Bordetella pertussis bcrH2 (Regulatory protein)

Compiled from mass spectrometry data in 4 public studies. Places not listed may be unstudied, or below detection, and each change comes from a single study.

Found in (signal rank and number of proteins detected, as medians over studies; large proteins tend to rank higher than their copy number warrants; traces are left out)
cultured cells  #620 of 1500 (3 studies, 560 to 1000)

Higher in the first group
hfq deletion vs wild type, both in iron-depleted medium [Bordetella pertussis Tohama I cultured in Steiner-Scholte medium]: quantified only in hfq mutant iron-depleted (n=4)

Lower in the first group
50 mM MgSO4 modulating conditions vs non-modulating conditions, in wild type [Bordetella pertussis Tohama I cells grown in Stainer-Scholte medium]: 4-fold (n=5)